Title: ZMO0882 (Methyl-accepting chemotaxis sensory transducer) in Zymomonas mobilis

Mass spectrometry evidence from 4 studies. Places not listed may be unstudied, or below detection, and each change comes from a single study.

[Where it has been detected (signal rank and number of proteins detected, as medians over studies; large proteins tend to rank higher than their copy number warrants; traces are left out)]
• cultured cells  rank 970 of 1600 (3 studies, 860 to 1100)

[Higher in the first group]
• cellobiose-adapted growth vs glucose growth [cell pellets of Zymomonas mobilis ZM4 expressing Caulobacter crescentus glycosyl hydrolase GH3]: 3× (n=3)
• cellobiose-adapted growth vs glucose growth [extracellular fraction (culture supernatant) of Zymomonas mobilis ZM4 expressing Caulobacter crescentus glycosyl hydrolase GH3]: 2.7× (n=3)
• 6 h vs first sample during ammonium-limited shift to N2 fixation [anaerobic minimal-medium cultures of Zymomonas mobilis ZM4 grown on glucose]: 1.5× (n=3)